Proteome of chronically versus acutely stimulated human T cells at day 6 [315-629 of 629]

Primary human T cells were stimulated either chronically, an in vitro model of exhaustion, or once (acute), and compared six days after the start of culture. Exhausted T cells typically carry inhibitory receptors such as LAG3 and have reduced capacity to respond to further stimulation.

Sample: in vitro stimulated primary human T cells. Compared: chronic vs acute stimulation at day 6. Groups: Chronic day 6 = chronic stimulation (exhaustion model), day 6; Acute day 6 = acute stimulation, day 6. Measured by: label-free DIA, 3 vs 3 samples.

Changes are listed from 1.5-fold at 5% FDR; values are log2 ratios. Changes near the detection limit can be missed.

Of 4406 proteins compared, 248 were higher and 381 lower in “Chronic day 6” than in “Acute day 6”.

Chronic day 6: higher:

| gene name | protein name | log2 ratio | replicates agreeing |
| --- | --- | --- | --- |
| ABCF2 | ATP-binding cassette sub-family F member 2 | +0.9 | 3/3 |
| MIX23 | Protein MIX23 | +0.9 | 3/3 |
| FXR2 | RNA-binding protein FXR2 | +0.9 | 3/3 |
| CERT1 | Ceramide transfer protein | +0.9 | 3/3 |
| GTPBP4 | GTP-binding protein 4 | +0.8 | 3/3 |
| MYBBP1A | Myb-binding protein 1A | +0.8 | 3/3 |
| TRNT1 | CCA tRNA nucleotidyltransferase 1, mitochondrial | +0.8 | 3/3 |
| MBOAT7 | Membrane-bound acylglycerophosphatidylinositol O-acyltransferase MBOAT7 | +0.8 | 3/3 |
| CTPS1 | CTP synthase 1 | +0.8 | 3/3 |
| TRUB1 | Pseudouridylate synthase TRUB1 | +0.8 | 3/3 |
| PSPH | Phosphoserine phosphatase | +0.8 | 3/3 |
| ITM2C | Integral membrane protein 2C | +0.8 | 3/3 |
| PFKM | ATP-dependent 6-phosphofructokinase, muscle type | +0.8 | 3/3 |
| CORO1C | Coronin-1C | +0.8 | 3/3 |
| QTRT2 | Queuine tRNA-ribosyltransferase accessory subunit 2 | +0.8 | 3/3 |
| WARS1 | Tryptophan--tRNA ligase, cytoplasmic | +0.8 | 3/3 |
| EMC7 | Endoplasmic reticulum membrane protein complex subunit 7 | +0.8 | 3/3 |
| TOMM40 | Mitochondrial import receptor subunit TOM40 homolog | +0.8 | 3/3 |
| BZW2 | eIF5-mimic protein 1 | +0.8 | 3/3 |
| ZNF598 | E3 ubiquitin-protein ligase ZNF598 | +0.8 | 3/3 |
| RABGGTB | Geranylgeranyl transferase type-2 subunit beta | +0.8 | 3/3 |
| UBR5 | E3 ubiquitin-protein ligase UBR5 | +0.8 | 3/3 |
| NUP58 | Nucleoporin p58/p45 | +0.8 | 3/3 |
| LYAR | Cell growth-regulating nucleolar protein | +0.8 | 3/3 |
| MRPL11 | Large ribosomal subunit protein uL11m | +0.8 | 3/3 |
| ABCE1 | ATP-binding cassette sub-family E member 1 | +0.8 | 3/3 |
| TBRG4 | FAST kinase domain-containing protein 4 | +0.8 | 3/3 |
| SLC2A3 | Solute carrier family 2, facilitated glucose transporter member 3 | +0.8 | 3/3 |
| CCDC6 | Coiled-coil domain-containing protein 6 | +0.8 | 3/3 |
| PUS7 | Pseudouridylate synthase 7 homolog | +0.8 | 3/3 |
| LSG1 | Large subunit GTPase 1 homolog | +0.8 | 3/3 |
| DNAAF5 | Dynein axonemal assembly factor 5 | +0.8 | 3/3 |
| TXNDC5 | Thioredoxin domain-containing protein 5 | +0.8 | 3/3 |
| P4HA1 | Prolyl 4-hydroxylase subunit alpha-1 | +0.7 | 3/3 |
| PPAT | Amidophosphoribosyltransferase | +0.7 | 3/3 |
| SEC63 | Translocation protein SEC63 homolog | +0.7 | 3/3 |
| PTGES2 | Prostaglandin E synthase 2 | +0.7 | 3/3 |
| SEC62 | Translocation protein SEC62 | +0.7 | 3/3 |
| TIMM50 | Mitochondrial import inner membrane translocase subunit TIM50 | +0.7 | 3/3 |
| GAR1 | H/ACA ribonucleoprotein complex subunit 1 | +0.7 | 3/3 |
| MTHFD2 | Bifunctional methylenetetrahydrofolate dehydrogenase/cyclohydrolase, mitochondrial | +0.7 | 3/3 |
| SFXN3 | Sideroflexin-3 | +0.7 | 3/3 |
| TIMM44 | Mitochondrial import inner membrane translocase subunit TIM44 | +0.7 | 3/3 |
| ATP2A2 | Sarcoplasmic/endoplasmic reticulum calcium ATPase 2 | +0.7 | 3/3 |
| POFUT1 | GDP-fucose protein O-fucosyltransferase 1 | +0.7 | 3/3 |
| SRPRA | Signal recognition particle receptor subunit alpha | +0.7 | 3/3 |
| NOP2 | 28S rRNA (cytosine(4447)-C(5))-methyltransferase | +0.7 | 3/3 |
| WDR77 | Methylosome protein WDR77 | +0.7 | 3/3 |
| SBDS | Ribosome maturation protein SBDS | +0.7 | 3/3 |
| EXOSC7 | Exosome complex component RRP42 | +0.7 | 3/3 |
| GEMIN5 | Gem-associated protein 5 | +0.7 | 3/3 |
| KPNA2 | Importin subunit alpha-1 | +0.7 | 3/3 |
| TFAM | Transcription factor A, mitochondrial | +0.7 | 3/3 |
| ITPR1 | Inositol 1,4,5-trisphosphate-gated calcium channel ITPR1 | +0.7 | 3/3 |
| DLAT | Dihydrolipoyllysine-residue acetyltransferase component of pyruvate dehydrogenase complex, mitochondrial | +0.7 | 3/3 |
| TOMM70 | Mitochondrial import receptor subunit TOM70 | +0.7 | 3/3 |
| RPL38 | Large ribosomal subunit protein eL38 | +0.7 | 3/3 |
| MAP1LC3B2 | Microtubule-associated protein 1 light chain 3 beta 2 | +0.7 | 3/3 |
| SPOUT1 | 28S rRNA (uridine-N(3))-methyltransferase | +0.7 | 3/3 |
| PCK2 | Phosphoenolpyruvate carboxykinase [GTP], mitochondrial | +0.7 | 3/3 |
| WDR5 | WD repeat-containing protein 5 | +0.7 | 3/3 |
| SRM | Spermidine synthase | +0.7 | 3/3 |
| TRAF1 | TNF receptor-associated factor 1 | +0.7 | 3/3 |
| OPA1 | Dynamin-like GTPase OPA1, mitochondrial | +0.7 | 3/3 |
| FHOD1 | FH1/FH2 domain-containing protein 1 | +0.7 | 3/3 |
| KIF2A | Kinesin-like protein KIF2A | +0.7 | 3/3 |
| PHB2 | Prohibitin-2 | +0.7 | 3/3 |
| NMD3 | 60S ribosomal export protein NMD3 | +0.6 | 3/3 |
| DHODH | Dihydroorotate dehydrogenase (quinone), mitochondrial | +0.6 | 3/3 |
| SERBP1 | SERPINE1 mRNA-binding protein 1 | +0.6 | 3/3 |
| CDK7 | Cyclin-dependent kinase 7 | +0.6 | 3/3 |
| RPIA | Ribose-5-phosphate isomerase | +0.6 | 3/3 |
| MTHFD1L | Monofunctional C1-tetrahydrofolate synthase, mitochondrial | +0.6 | 3/3 |
| GNAI3 | Guanine nucleotide-binding protein G(i) subunit alpha-3 | +0.6 | 3/3 |
| TOMM22 | Mitochondrial import receptor subunit TOM22 homolog | +0.6 | 3/3 |
| AQR | RNA helicase aquarius | +0.6 | 3/3 |
| SRPRB | Signal recognition particle receptor subunit beta | +0.6 | 3/3 |
| TMEM214 | Transmembrane protein 214 | +0.6 | 3/3 |
| MAT2A | S-adenosylmethionine synthase isoform type-2 | +0.6 | 3/3 |
| EEF1B2 | Elongation factor 1-beta | +0.6 | 3/3 |
| EXOSC10 | Exosome complex component 10 | +0.6 | 3/3 |
| TM9SF4 | Transmembrane 9 superfamily member 4 | +0.6 | 3/3 |
| LONP1 | Lon protease homolog, mitochondrial | +0.6 | 3/3 |
| VDAC2 | Non-selective voltage-gated ion channel VDAC2 | +0.6 | 3/3 |
| KIF2C | Kinesin-like protein KIF2C | +0.6 | 3/3 |
| RTN4 | Reticulon-4 | +0.6 | 3/3 |
| PMPCA | Mitochondrial-processing peptidase subunit alpha | +0.6 | 3/3 |
| ETF1 | Eukaryotic peptide chain release factor subunit 1 | +0.6 | 3/3 |
| DNAJC19 | Mitochondrial import inner membrane translocase subunit TIM14 | +0.6 | 3/3 |
| XPOT | Exportin-T | +0.6 | 3/3 |
| AASDHPPT | L-aminoadipate-semialdehyde dehydrogenase-phosphopantetheinyl transferase | +0.6 | 3/3 |

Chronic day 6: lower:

| symbol | description | log2 ratio | replicates agreeing |
| --- | --- | --- | --- |
| TSPAN14 | Tetraspanin-14 | -1.3 | 3/3 |
| GNS | N-acetylglucosamine-6-sulfatase | -1.2 | 3/3 |
| RNF31 | E3 ubiquitin-protein ligase RNF31 | -1.2 | 3/3 |
| TRIM21 | E3 ubiquitin-protein ligase TRIM21 | -1.2 | 3/3 |
| THEMIS2 | Protein THEMIS2 | -1.2 | 3/3 |
| RBM3 | RNA-binding protein 3 | -1.2 | 3/3 |
| RAC2 | Ras-related C3 botulinum toxin substrate 2 | -1.2 | 3/3 |
| APBB1IP | Amyloid beta A4 precursor protein-binding family B member 1-interacting protein | -1.2 | 3/3 |
| ITGB2 | Integrin beta-2 | -1.2 | 3/3 |
| GMPR2 | GMP reductase 2 | -1.2 | 3/3 |
| BAX | Apoptosis regulator BAX | -1.2 | 3/3 |
| FLCN | Folliculin | -1.2 | 3/3 |
| CBL | E3 ubiquitin-protein ligase CBL | -1.2 | 3/3 |
| ARHGAP9 | Rho GTPase-activating protein 9 | -1.2 | 3/3 |
| LMNB2 | Lamin-B2 | -1.2 | 3/3 |
| CD5 | T-cell surface glycoprotein CD5 | -1.2 | 3/3 |
| STAT2 | Signal transducer and activator of transcription 2 | -1.2 | 3/3 |
| NADSYN1 | Glutamine-dependent NAD(+) synthetase | -1.2 | 3/3 |
| PIK3R1 | Phosphatidylinositol 3-kinase regulatory subunit alpha | -1.2 | 3/3 |
| IQGAP2 | Ras GTPase-activating-like protein IQGAP2 | -1.1 | 3/3 |
| NNT | NAD(P) transhydrogenase, mitochondrial | -1.1 | 3/3 |
| AP3S1 | AP-3 complex subunit sigma-1 | -1.1 | 3/3 |
| BORCS6 | BLOC-1-related complex subunit 6 | -1.1 | 3/3 |
| ELMO2 | Engulfment and cell motility protein 2 | -1.1 | 3/3 |
| ARHGAP25 | Rho GTPase-activating protein 25 | -1.1 | 3/3 |
| PCYT2 | Ethanolamine-phosphate cytidylyltransferase | -1.1 | 3/3 |
| HLA-DRA | HLA class II histocompatibility antigen, DR alpha chain | -1.1 | 3/3 |
| FMNL1 | Formin-like protein 1 | -1.1 | 3/3 |
| THEMIS | Protein THEMIS | -1.1 | 3/3 |
| DGKA | Diacylglycerol kinase alpha | -1.1 | 3/3 |
| H1-10 | Histone H1.10 | -1.1 | 3/3 |
| CTSD | Cathepsin D | -1.1 | 3/3 |
| ACTN2 | Alpha-actinin-2 | -1.1 | 3/3 |
| AGAP2 | Arf-GAP with GTPase, ANK repeat and PH domain-containing protein 2 | -1.1 | 3/3 |
| SCAMP2 | Secretory carrier-associated membrane protein 2 | -1.1 | 3/3 |
| SPC25 | Kinetochore protein Spc25 | -1.1 | 3/3 |
| RPS6KA3 | Ribosomal protein S6 kinase alpha-3 | -1.1 | 3/3 |
| PARVG | Gamma-parvin | -1.1 | 3/3 |
| TIA1 | Cytotoxic granule associated RNA binding protein TIA1 | -1.1 | 3/3 |
| NDRG3 | Protein NDRG3 | -1.1 | 3/3 |
| LEMD2 | LEM domain-containing protein 2 | -1.1 | 3/3 |
| SYNE2 | Nesprin-2 | -1.1 | 3/3 |
| YWHAZ | 14-3-3 protein zeta/delta | -1.1 | 3/3 |
| DOK2 | Docking protein 2 | -1.1 | 3/3 |
| PRKAR1A | cAMP-dependent protein kinase type I-alpha regulatory subunit | -1.1 | 3/3 |
| CD47 | Leukocyte surface antigen CD47 | -1.1 | 3/3 |
| PLPBP | Pyridoxal phosphate homeostasis protein | -1.1 | 3/3 |
| ERAP2 | Endoplasmic reticulum aminopeptidase 2 | -1.1 | 3/3 |
| STK10 | Serine/threonine-protein kinase 10 | -1.1 | 3/3 |
| COTL1 | Coactosin-like protein | -1.1 | 3/3 |
| NIBAN2 | Protein Niban 2 | -1.1 | 3/3 |
| PTPRC | Receptor-type tyrosine-protein phosphatase C | -1.1 | 3/3 |
| ELF1 | ETS-related transcription factor Elf-1 | -1.0 | 3/3 |
| SEPTIN1 | Septin-1 | -1.0 | 3/3 |
| CGGBP1 | CGG triplet repeat-binding protein 1 | -1.0 | 3/3 |
| CAPN1 | Calpain-1 catalytic subunit | -1.0 | 3/3 |
| ARHGAP30 | Rho GTPase-activating protein 30 | -1.0 | 3/3 |
| CD8A | T-cell surface glycoprotein CD8 alpha chain | -1.0 | 3/3 |
| PXN | Paxillin | -1.0 | 3/3 |
| SEMA4D | Semaphorin-4D | -1.0 | 3/3 |
| ESYT1 | Extended synaptotagmin-1 | -1.0 | 3/3 |
| IL16 | Pro-interleukin-16 | -1.0 | 3/3 |
| CD74 | HLA class II histocompatibility antigen gamma chain | -1.0 | 3/3 |
| TES | Testin | -1.0 | 3/3 |
| ACAP2 | Arf-GAP with coiled-coil, ANK repeat and PH domain-containing protein 2 | -1.0 | 3/3 |
| CASP6 | Caspase-6 | -1.0 | 3/3 |
| CAPG | Macrophage-capping protein | -1.0 | 3/3 |
| ATP2A3 | Sarcoplasmic/endoplasmic reticulum calcium ATPase 3 | -1.0 | 3/3 |
| CYFIP2 | Cytoplasmic FMR1-interacting protein 2 | -1.0 | 3/3 |
| STK4 | Serine/threonine-protein kinase 4 | -1.0 | 3/3 |
| LSS | Lanosterol synthase | -1.0 | 3/3 |
| TRADD | Tumor necrosis factor receptor type 1-associated DEATH domain protein | -1.0 | 3/3 |
| CFL1 | Cofilin-1 | -1.0 | 3/3 |
| TUBGCP3 | Gamma-tubulin complex component 3 | -1.0 | 3/3 |
| TCAF2 | TRPM8 channel-associated factor 2 | -1.0 | 3/3 |
| ANXA11 | Annexin A11 | -1.0 | 3/3 |
| PSMB10 | Proteasome subunit beta type-10 | -1.0 | 3/3 |
| SNX3 | Sorting nexin-3 | -1.0 | 3/3 |
| BIN1 | Myc box-dependent-interacting protein 1 | -1.0 | 3/3 |
| CASP8 | Caspase-8 | -1.0 | 3/3 |
| ASF1B | Histone chaperone ASF1B | -1.0 | 3/3 |
| MVP | Major vault protein | -1.0 | 3/3 |
| STAU2 | Double-stranded RNA-binding protein Staufen homolog 2 | -1.0 | 3/3 |
| NHERF1 | Na(+)/H(+) exchange regulatory cofactor NHE-RF1 | -0.9 | 3/3 |
| SHMT1 | Serine hydroxymethyltransferase, cytosolic | -0.9 | 3/3 |
| ARHGEF6 | Rho guanine nucleotide exchange factor 6 | -0.9 | 3/3 |
| ZYX | Zyxin | -0.9 | 3/3 |
| ANXA4 | Annexin A4 | -0.9 | 3/3 |
| SPTAN1 | Spectrin alpha chain, non-erythrocytic 1 | -0.9 | 3/3 |
| CEP41 | Centrosomal protein of 41 kDa | -0.9 | 3/3 |
| VPS4B | Vacuolar protein sorting-associated protein 4B | -0.9 | 3/3 |
| UBR7 | Putative E3 ubiquitin-protein ligase UBR7 | -0.9 | 3/3 |
| ACOT2 | Acyl-coenzyme A thioesterase 2, mitochondrial | -0.9 | 3/3 |
| SPTBN1 | Spectrin beta chain, non-erythrocytic 1 | -0.9 | 3/3 |
| STK39 | STE20/SPS1-related proline-alanine-rich protein kinase | -0.9 | 3/3 |
| USP11 | Ubiquitin carboxyl-terminal hydrolase 11 | -0.9 | 3/3 |
| PYM1 | Partner of Y14 and mago | -0.9 | 3/3 |
| VAV1 | Proto-oncogene vav | -0.9 | 3/3 |
| HMGB2 | High mobility group protein B2 | -0.9 | 3/3 |
| CDC42 | Cell division control protein 42 homolog | -0.9 | 3/3 |
| COX6C | Cytochrome c oxidase subunit 6C | -0.9 | 3/3 |
| HARS2 | Histidine--tRNA ligase, mitochondrial | -0.9 | 3/3 |
| SEPTIN6 | Septin-6 | -0.9 | 3/3 |
| ARHGAP4 | Rho GTPase-activating protein 4 | -0.9 | 3/3 |
| RALY | RNA-binding protein Raly | -0.9 | 3/3 |
| LANCL2 | LanC-like protein 2 | -0.9 | 3/3 |
| DEF6 | Differentially expressed in FDCP 6 homolog | -0.9 | 3/3 |
| FLNB | Filamin-B | -0.9 | 3/3 |
| NFKB1 | Nuclear factor NF-kappa-B p105 subunit | -0.9 | 3/3 |
| RAB5C | Ras-related protein Rab-5C | -0.9 | 3/3 |
| MACF1 | Microtubule-actin cross-linking factor 1, isoforms 1/2/3/4/5 | -0.9 | 3/3 |
| ARPC3 | Actin-related protein 2/3 complex subunit 3 | -0.9 | 3/3 |
| DNM1 | Dynamin-1 | -0.9 | 3/3 |
| VAMP8 | Vesicle-associated membrane protein 8 | -0.9 | 3/3 |
| DOCK5 | Dedicator of cytokinesis protein 5 | -0.9 | 3/3 |
| NEK9 | Serine/threonine-protein kinase Nek9 | -0.9 | 3/3 |
| CASP3 | Caspase-3 | -0.9 | 3/3 |
| SPOCK2 | Testican-2 | -0.9 | 3/3 |
| PRKCQ | Protein kinase C theta type | -0.9 | 3/3 |
| INPP4A | Inositol polyphosphate-4-phosphatase type I A | -0.8 | 3/3 |
| G6PD | Glucose-6-phosphate 1-dehydrogenase | -0.8 | 3/3 |
| OTULIN | Ubiquitin thioesterase otulin | -0.8 | 3/3 |
| ESYT2 | Extended synaptotagmin-2 | -0.8 | 3/3 |
| ACTN4 | Alpha-actinin-4 | -0.8 | 3/3 |
| ARHGAP1 | Rho GTPase-activating protein 1 | -0.8 | 3/3 |
| CORO7 | Coronin-7 | -0.8 | 3/3 |
| RB1 | Retinoblastoma-associated protein | -0.8 | 3/3 |
| AAK1 | AP2-associated protein kinase 1 | -0.8 | 3/3 |
| GAPDHS | Glyceraldehyde-3-phosphate dehydrogenase, testis-specific | -0.8 | 3/3 |
| ARPC1B | Actin-related protein 2/3 complex subunit 1B | -0.8 | 3/3 |
| SEPTIN9 | Septin-9 | -0.8 | 3/3 |
| STK24 | Serine/threonine-protein kinase 24 | -0.8 | 3/3 |
| MCM4 | DNA replication licensing factor MCM4 | -0.8 | 3/3 |
| MOV10 | Helicase MOV-10 | -0.8 | 3/3 |
| CD3E | T-cell surface glycoprotein CD3 epsilon chain | -0.8 | 3/3 |
| RNASEH2B | Ribonuclease H2 subunit B | -0.8 | 3/3 |
| FDFT1 | Squalene synthase | -0.8 | 3/3 |
| SH3KBP1 | SH3 domain-containing kinase-binding protein 1 | -0.8 | 3/3 |
| PIK3CD | Phosphatidylinositol 4,5-bisphosphate 3-kinase catalytic subunit delta isoform | -0.8 | 3/3 |
| MYD88 | Myeloid differentiation primary response protein MyD88 | -0.8 | 3/3 |
| JAK3 | Tyrosine-protein kinase JAK3 | -0.8 | 3/3 |
| DDB2 | DNA damage-binding protein 2 | -0.8 | 3/3 |
| AP1G2 | AP-1 complex subunit gamma-like 2 | -0.8 | 3/3 |
| FKBP15 | FK506-binding protein 15 | -0.8 | 3/3 |
| MCM6 | DNA replication licensing factor MCM6 | -0.8 | 3/3 |
| CAT | Catalase | -0.8 | 3/3 |
| IDH1 | Isocitrate dehydrogenase [NADP] cytoplasmic | -0.8 | 3/3 |
| DOCK2 | Dedicator of cytokinesis protein 2 | -0.8 | 3/3 |
| ARHGEF1 | Rho guanine nucleotide exchange factor 1 | -0.8 | 3/3 |
| MCM7 | DNA replication licensing factor MCM7 | -0.8 | 3/3 |
| MCM5 | DNA replication licensing factor MCM5 | -0.8 | 3/3 |
| PML | Protein PML | -0.8 | 3/3 |
| ACTR3 | Actin-related protein 3 | -0.8 | 3/3 |
| SH3GLB2 | Endophilin-B2 | -0.8 | 3/3 |
| MAPK3 | Mitogen-activated protein kinase 3 | -0.8 | 3/3 |
| AKR7A2 | Aflatoxin B1 aldehyde reductase member 2 | -0.8 | 3/3 |
| KIF15 | Kinesin-like protein KIF15 | -0.8 | 3/3 |
| ELMO1 | Engulfment and cell motility protein 1 | -0.8 | 3/3 |
| ACAP1 | Arf-GAP with coiled-coil, ANK repeat and PH domain-containing protein 1 | -0.8 | 3/3 |
| EHD1 | EH domain-containing protein 1 | -0.8 | 3/3 |
| GLIPR2 | Golgi-associated plant pathogenesis-related protein 1 | -0.8 | 3/3 |
| CAP1 | Adenylyl cyclase-associated protein 1 | -0.8 | 3/3 |
| CAPZB | F-actin-capping protein subunit beta | -0.8 | 3/3 |
| RELA | Transcription factor p65 | -0.7 | 3/3 |
| ADAM10 | Disintegrin and metalloproteinase domain-containing protein 10 | -0.7 | 3/3 |
| VPS26B | Vacuolar protein sorting-associated protein 26B | -0.7 | 3/3 |
| ACTR2 | Actin-related protein 2 | -0.7 | 3/3 |
| PLS1 | Plastin-1 | -0.7 | 3/3 |
| RAP1GDS1 | Rap1 GTPase-GDP dissociation stimulator 1 | -0.7 | 3/3 |
| TUBB4B | Tubulin beta-4B chain | -0.7 | 3/3 |
| GLG1 | Golgi apparatus protein 1 | -0.7 | 3/3 |
| CIAPIN1 | Anamorsin | -0.7 | 3/3 |
| PCYT1A | Choline-phosphate cytidylyltransferase A | -0.7 | 3/3 |
| MCM3 | DNA replication licensing factor MCM3 | -0.7 | 3/3 |
| ERP29 | Endoplasmic reticulum resident protein 29 | -0.7 | 3/3 |
| NAP1L4 | Nucleosome assembly protein 1-like 4 | -0.7 | 3/3 |
| DHFR | Dihydrofolate reductase | -0.7 | 3/3 |
| TBCB | Tubulin-folding cofactor B | -0.7 | 3/3 |
| HMGB1 | High mobility group protein B1 | -0.7 | 3/3 |
| MAPK1 | Mitogen-activated protein kinase 1 | -0.7 | 3/3 |
| CHD8 | Chromodomain-helicase-DNA-binding protein 8 | -0.7 | 3/3 |
| XPO4 | Exportin-4 | -0.7 | 3/3 |
| PAK2 | Serine/threonine-protein kinase PAK 2 | -0.7 | 3/3 |
| GSS | Glutathione synthetase | -0.7 | 3/3 |
| DERA | Deoxyribose-phosphate aldolase | -0.7 | 3/3 |
| FPGS | Folylpolyglutamate synthase, mitochondrial | -0.7 | 3/3 |
| MVD | Diphosphomevalonate decarboxylase | -0.7 | 3/3 |
| DDX23 | Probable ATP-dependent RNA helicase DDX23 | -0.7 | 3/3 |
| LAMP1 | Lysosome-associated membrane glycoprotein 1 | -0.7 | 3/3 |
| TPP2 | Tripeptidyl-peptidase 2 | -0.7 | 3/3 |
| LASP1 | LIM and SH3 domain protein 1 | -0.7 | 3/3 |
| ARPC2 | Actin-related protein 2/3 complex subunit 2 | -0.7 | 3/3 |
| ARRB2 | Beta-arrestin-2 | -0.7 | 3/3 |
| HP1BP3 | Heterochromatin protein 1-binding protein 3 | -0.7 | 3/3 |
| LIG1 | DNA ligase 1 | -0.7 | 3/3 |
| MCM2 | DNA replication licensing factor MCM2 | -0.7 | 3/3 |
| PGM1 | Phosphoglucomutase-1 | -0.7 | 3/3 |
| MYL12B | Myosin regulatory light chain 12B | -0.7 | 3/3 |
| LCP1 | Plastin-2 | -0.6 | 3/3 |
| SH3BP1 | SH3 domain-binding protein 1 | -0.6 | 3/3 |
| NUP50 | Nuclear pore complex protein Nup50 | -0.6 | 3/3 |
| KEAP1 | Kelch-like ECH-associated protein 1 | -0.6 | 3/3 |
| ANKRD44 | Serine/threonine-protein phosphatase 6 regulatory ankyrin repeat subunit B | -0.6 | 3/3 |
| PLCG1 | 1-phosphatidylinositol 4,5-bisphosphate phosphodiesterase gamma-1 | -0.6 | 3/3 |
| ZAP70 | Tyrosine-protein kinase ZAP-70 | -0.6 | 3/3 |
| CPNE1 | Copine-1 | -0.6 | 3/3 |
| SEPTIN7 | Septin-7 | -0.6 | 3/3 |
| TLN1 | Talin-1 | -0.6 | 3/3 |
| MYH9 | Myosin-9 | -0.6 | 3/3 |
| HCLS1 | Hematopoietic lineage cell-specific protein | -0.6 | 3/3 |
| YWHAQ | 14-3-3 protein theta | -0.6 | 3/3 |
| ERAP1 | Endoplasmic reticulum aminopeptidase 1 | -0.6 | 3/3 |
| ACAT2 | Acetyl-CoA acetyltransferase, cytosolic | -0.6 | 3/3 |
| PSD4 | PH and SEC7 domain-containing protein 4 | -0.6 | 3/3 |
| WDR1 | WD repeat-containing protein 1 | -0.6 | 3/3 |
| WAS | Actin nucleation-promoting factor WAS | -0.6 | 3/3 |
| ECH1 | Delta(3,5)-Delta(2,4)-dienoyl-CoA isomerase, mitochondrial | -0.6 | 3/3 |
| HDAC1 | Histone deacetylase 1 | -0.6 | 3/3 |
| EML4 | Echinoderm microtubule-associated protein-like 4 | -0.6 | 3/3 |
| NCAPG | Condensin complex subunit 3 | -0.6 | 3/3 |
| CROCC | Rootletin | -0.6 | 3/3 |
| NANS | N-acetylneuraminate-9-phosphate synthase | -0.6 | 3/3 |
| CYFIP1 | Cytoplasmic FMR1-interacting protein 1 | -0.6 | 3/3 |
| SIN3A | Paired amphipathic helix protein Sin3a | -0.6 | 3/3 |